**Mus musculus Rps19bp1, Active regulator of SIRT1 [Q8C6B9]**

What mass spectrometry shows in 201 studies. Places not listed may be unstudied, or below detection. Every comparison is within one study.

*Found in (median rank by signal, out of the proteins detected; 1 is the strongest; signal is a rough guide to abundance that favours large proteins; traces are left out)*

- immortalized macrophages; #300 of 4900 (1 study)
- pancreatic cancer organoids; #560 of 5100 (1 study)
- MIN6 cells; #970 of 8300 (1 study)
- hepatoma cells; #1100 of 8600 (1 study)
- pluripotent stem cells; #1600 of 7000 (1 study)
- induced regulatory T cells; #1200 of 3800 (1 study)
- BMA3.1A7 cells; #1500 of 5500 (1 study)
- CGR8 cells; #1600 of 6000 (1 study)
- NIH-3T3 cells; #1700 of 6200 (4 studies, 910 to 2900)
- Hepa 1-6 cells; #1500 of 4500 (1 study)
- IMG microglial cells; #2000 of 7700 (2 studies, 1500 to 2500)
- KP-1 cells; #1400 of 3600 (1 study)
- CD8+ T cells; #2000 of 6700 (12 studies, middle half 1400 to 2300)
- naive CD8+ T cells; #1600 of 4700 (2 studies, 1500 to 1800)
- MEF cells; #1800 of 5100 (1 study)
- blastocyst; #1900 of 5200 (2 studies, 1800 to 1900)
- BV-2 cells; #2000 of 6200 (3 studies, 1700 to 2400)
- B cells; #1800 of 4700 (2 studies, 1400 to 2200)
- Neuro-2a cells; #1900 of 5200 (4 studies, 990 to 3000)
- hematopoietic progenitor cells; #2200 of 6600 (1 study)
- KPK cells; #1700 of 3700 (1 study)
- muscle satellite cells; #1500 of 2700 (1 study)
- J774A.1 cells; #2300 of 5900 (1 study)
- splenic red pulp macrophages; #2400 of 6400 (1 study)
- activated B cells; #2700 of 7800 (2 studies, 1700 to 3600)
- pancreatic cancer cells; #2600 of 7100 (1 study)
- mammary tumor cells; #1600 of 2700 (1 study)
- small cell lung cancer cells; #2300 of 5700 (1 study)
- T cells; #2500 of 6100 (3 studies, 1700 to 2600)
- immortalized bone marrow-derived macrophages; #2300 of 5100 (3 studies, 1000 to 2300)
- embryonic stem cells; #2200 of 5000 (22 studies, middle half 1700 to 2800)
- intestinal crypts; #2000 of 4100 (1 study)
- activated CD4+ T cells; #2200 of 4400 (1 study)
- somites; #2900 of 7500 (1 study)
- kidney medullary cells; #2200 of 4200 (1 study)
- Hoxb8-FL cells; #1700 of 2600 (1 study)
- posterior presomitic mesoderm; #2900 of 7400 (1 study)
- embryonic fibroblasts; #2700 of 6400 (13 studies, middle half 1900 to 3100)
- CD4+ T cells; #2900 of 7100 (6 studies, 1600 to 3600)
- lymph node T cells; #2900 of 7000 (1 study)
- muscle stem cells; #2600 of 5900 (2 studies, 2400 to 2900)
- microglia; #2900 of 7000 (5 studies, 1400 to 6200)
- peritoneal exudate cells; #2400 of 4700 (1 study)
- preCFU-E bone marrow progenitors; #2300 of 4400 (1 study)
- hepatocytes; #2500 of 5300 (2 studies, 1900 to 3100)
- peritoneal macrophages; #2900 of 6800 (1 study)
- cancer-associated fibroblasts; #2600 of 5500 (1 study)
- marginal zone B cells; #2400 of 4900 (1 study)
- splenic marginal zone B cells; #2500 of 4900 (1 study)
- natural killer cells; #2400 of 4600 (2 studies, 1600 to 3100)
- spleen B cells; #2800 of 5900 (2 studies, 2400 to 3200)
- neuroblastoma tumor; #3300 of 8200 (2 studies, 2500 to 4100)
- preMegE bone marrow progenitors; #2400 of 4200 (1 study)
- pre-B cells; #2100 of 3100 (1 study)
- RAW264.7 cells; #2700 of 5300 (3 studies, 2600 to 2700)
- MH22a cells; #3000 of 6300 (1 study)
- Pfa1 cells; #2400 of 4100 (1 study)
- neural retina; #3000 of 6200 (2 studies, 2900 to 3000)
- tenocytes; #3000 of 6200 (1 study)
- Th17 cells; #3000 of 6000 (1 study)
- LM3 cells; #2900 of 5800 (1 study)
- primary myoblasts; #2800 of 5000 (2 studies, 2500 to 3200)
- MutuDC cells; #3200 of 6400 (1 study)
- Th2 cells; #3400 of 7200 (2 studies, 2200 to 4500)
- colon epithelium (Mus musculus with Citrobacter rodentium); #3200 of 6300 (1 study)
- spermatocytes; #3400 of 7000 (1 study)
- E0771 cells; #3100 of 6000 (1 study)
- spinal cord stem cell cultures; #3500 of 7700 (1 study)
- inhibitory forebrain neurons; #2500 of 3800 (1 study)
- head; #3100 of 5800 (1 study)
- blood progenitor cells; #3700 of 8300 (1 study)
- embryo; #3200 of 5700 (1 study)
- B16-F10 cells; #3600 of 7400 (1 study)
- spermatogonia; #3600 of 7300 (1 study)
- LLC cells; #3200 of 5500 (1 study)
- CLU177 cells; #2800 of 4100 (1 study)
- fibroblasts; #3500 of 6400 (2 studies, 2700 to 4200)
- anterior presomitic mesoderm; #3800 of 7500 (1 study)
- kidney; #3800 of 7500 (2 studies, 2100 to 5400)
- lung adenocarcinoma cells; #3300 of 5500 (1 study)
- pancreatic epithelial cells; #3200 of 5400 (1 study)
- gastruloids; #3100 of 5000 (1 study)
- mIMCD-3 cells; #3200 of 5100 (2 studies, 2600 to 3700)
- large intestine; #3800 of 7300 (1 study)
- Ba/F3 cells; #3400 of 5700 (1 study)
- heart; #3200 of 4900 (1 study)
- retinal progenitor cells; #3100 of 4700 (1 study)
- retina; #3500 of 6100 (3 studies, 850 to 5200)
- forebrain excitatory neurons; #3200 of 4700 (1 study)
- cortical GFP-negative cells; #3200 of 4700 (1 study)
- spinal cord macrophages; #4400 of 8400 (1 study)
- cultured microglia; #4000 of 7000 (1 study)
- cytotoxic T cells; #4000 of 6600 (5 studies, 2600 to 4600)
- liver; #4000 of 6500 (12 studies, middle half 2700 to 4500)
- colon epithelial cells; #3900 of 6200 (2 studies, 3000 to 4800)
- γδT17 cells; #3900 of 6100 (1 study)
- spinal cord neural stem cells; #3700 of 5400 (1 study)
- thymus; #4500 of 7900 (2 studies, 4100 to 4900)
- B16 cells; #3800 of 5600 (1 study)
- spleen; #4700 of 8200 (6 studies, 2500 to 5600)
- C2C12 cells; #4400 of 7200 (1 study)
- intestine; #4600 of 7800 (2 studies, 4500 to 4800)
- colon; #5200 of 9400 (2 studies, 4800 to 5500)
- bone marrow-derived macrophages; #4500 of 7000 (2 studies, 4300 to 4700)
- pancreas; #4800 of 7400 (2 studies, 4800 to 4900)
- ML-1 cells; #4800 of 7000 (1 study)
- testis; #5600 of 9500 (2 studies, 4300 to 6900)
- glomeruli; #6000 of 9700 (1 study)
- kidney glomerulus; #5800 of 8800 (1 study)

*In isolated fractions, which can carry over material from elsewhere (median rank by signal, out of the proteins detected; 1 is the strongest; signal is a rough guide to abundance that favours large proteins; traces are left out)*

- embryonic stem cells, chromatin; #290 of 3500 (4 studies, 230 to 760)
- pluripotent stem cells, chromatin; #410 of 5600 (1 study)
- embryonic stem cells, nucleus; #600 of 6700 (1 study)
- embryonic stem cells, acid-extracted histones; #300 of 1200 (1 study)
- embryonic stem cells, mitotic chromosomes; #620 of 3100 (1 study)
- C2C12 cells, nucleus; #1100 of 5800 (1 study)
- bone marrow, membranes; #2000 of 8500 (1 study)

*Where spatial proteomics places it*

- nucleus, non-chromatin; E14TG2a cells

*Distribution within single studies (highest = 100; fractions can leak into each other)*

- blastocyst 100, morula 36, 8-cell embryo 30, 4-cell embryo 18, down to late 2-cell embryo 5
- microglia 100, BV-2 cells 64, cultured microglia 11
- fractions of neural stem cells: nucleus 100, whole 61, cytosol 44

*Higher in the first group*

- activated vs naive [primary B cells from mouse lymph nodes]: 2.2× (n=3)
- CRM12 C. rodentium-attached cells (6 dpi) vs uninfected [EpCAM+ colonic epithelial cells sorted from distal colon of C57BL/6 mice]: 1.5× (n=3)
- CYLD-deficient vs wild-type, day 4 of reprogramming [mouse embryonic fibroblasts and early iPSC colonies during reprogramming with Yamanaka factors]: 1.7× (n=3)
- wild-type Citrobacter rodentium infection vs uninfected [intestinal epithelial cells isolated from the colon of mice]: 2× (n=2)
- liver-specific Lonp1 knockout vs wild type [liver of mice]: 2.5× (n=3)
- low arginine vs normal arginine medium, both with DMSO [mouse MBEC4 brain microvascular endothelial cells]: 1.8× (n=3)
- low arginine vs normal arginine medium, both with GCN2iB [mouse MBEC4 brain microvascular endothelial cells]: 1.5× (n=3)
- round spermatids vs late diplotene spermatocytes [sorted male germ cells from mouse testis]: 1.5× (n=3)
- dietary restriction vs ad libitum feeding [small intestinal crypts of young mice]: 2.9× (n=4)

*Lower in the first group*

- Myc knockout vs control [splenic follicular B cells from mice, sorted and activated in culture with anti-IgM and IL-4 for 24 h]: 2.1× (n=3)
- Compound 27 Elovl1 inhibitor (5 days) vs vehicle [cytoplasmic fraction of bone marrow cells from INR leukemic mice co-cultured with bone marrow endothelial cells]: 1.5× (n=3)
- C. rodentium-attached vs non-attached cells, wild-type infection at 6 dpi [EpCAM+ colonic epithelial cells sorted from distal colon of C57BL/6 mice]: 2.3× (n=3)
- C. rodentium-attached vs non-attached cells, CRM12 infection at 6 dpi [EpCAM+ colonic epithelial cells sorted from distal colon of C57BL/6 mice]: 1.8× (n=3)
- oxaliplatin (50 uM, 48 h) vs vehicle [cultured dorsal root ganglion explants of adult wild-type mice]: 2.7× (n=4)
- oxaliplatin (25 uM, 48 h) vs vehicle [cultured dorsal root ganglion explants of adult wild-type mice]: 2.5× (n=4)
- Clpp knockout vs control, both with non-targeting siRNA [immortalized mouse embryonic fibroblasts]: quantified only in control (n=3)
- Lonp1 siRNA knockdown (48 h) vs non-targeting siRNA [immortalized mouse embryonic fibroblasts]: quantified only in control (n=3)
- Clpp knockout plus Lonp1 knockdown vs control [immortalized mouse embryonic fibroblasts]: quantified only in control (n=3)
- 2i + LIF medium vs serum + LIF medium [chromatin purified by SPACE from 46C mouse embryonic stem cells]: 1.7× (n=2)
- LPS (6 h) vs untreated [immortalized mouse macrophages (wild type)]: 3.5× (n=3)
- LPS (24 h) vs untreated [immortalized mouse macrophages (wild type)]: 2.7× (n=3)
- LPS (6 h) vs untreated, in MARCKS knockout cells [immortalized mouse macrophages with CRISPR MARCKS knockout]: 2.9× (n=3)
- LPS (24 h) vs untreated, in MARCKS knockout cells [immortalized mouse macrophages with CRISPR MARCKS knockout]: 2.8× (n=3)
- differentiated enterocyte-like state (Wnt inhibition with IWP-2) vs crypt-like state (Wnt stimulation with CHIR99021) [mini-gut organoids grown from mouse Lgr5+ intestinal stem cells in Matrigel]: 1.9× (n=3)
- differentiated (Wnt inhibition, IWP-2) vs crypt-like (Wnt stimulation, CHIR99021) [mini-gut organoids grown in Matrigel from mouse Lgr5+ intestinal stem cells]: 1.9× (n=3)
- 4 weeks vs 1 week of age [kidney of C57BL/6J mice]: 2.3× (n=10)
- LPS (100 ng/ml, 24 h) vs untrained [macrophages differentiated in culture from mouse Hoxb8 progenitors with M-CSF]: 1.5× (n=4)
- poly(I:C) (10 µg/ml, 24 h) vs untrained [macrophages differentiated in culture from mouse Hoxb8 progenitors with M-CSF]: 1.7× (n=4)
- postnatal day 5 vs day 2 [oocytes isolated from mouse ovaries]: 3.5× (n=6)
- postnatal day 10 vs day 5 [oocytes isolated from mouse ovaries]: quantified only in P5 (n=6)
- 24 h 2D culture of primary hepatocytes vs whole liver [primary hepatocytes isolated from liver of adult male C57BL/6NTac mice and 2D-cultured vs liver of adult male C57BL/6NTac mice]: 5.1× (n=8)
- zygotene vs leptotene spermatocytes [sorted male germ cells from mouse testis]: 1.5× (n=3)

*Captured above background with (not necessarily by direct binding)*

- BirA*-Roquin-1 pull-down vs BirA* alone [streptavidin pull-downs of BirA*-fusion proximity labeling in mouse embryonic fibroblasts (MEFs)]: 18× (n=4)
- flow-sorted mitotic chromosomes vs mitotic lysate pellet [mitotic lysate pellet of metaphase-arrested mouse E14Tg2a embryonic stem cells]: 7.4× (n=3)
- EU-labelled vs no-EU control, 0 h of NANOG degradation [EU-RNA click-chemistry pull-downs from mouse embryonic stem cells]: quantified only in EU 0 h (n=3)
- EU-labelled vs no-EU control, 6 h of NANOG degradation [EU-RNA click-chemistry pull-downs from mouse embryonic stem cells]: quantified only in EU 6 h (n=3)
- TRIB3-tGFP pull-down vs tGFP alone [TurboGFP-Trap pull-downs from mouse IBA brown pre-adipocyte cells with doxycycline-inducible tGFP constructs]: 2.1× (n=3)

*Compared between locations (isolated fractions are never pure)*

- nucleus vs whole cell input [mouse neural stem cells]: 1.6× higher (n=4)
- nucleus vs cytosol [mouse neural stem cells]: 2.2× higher (n=4)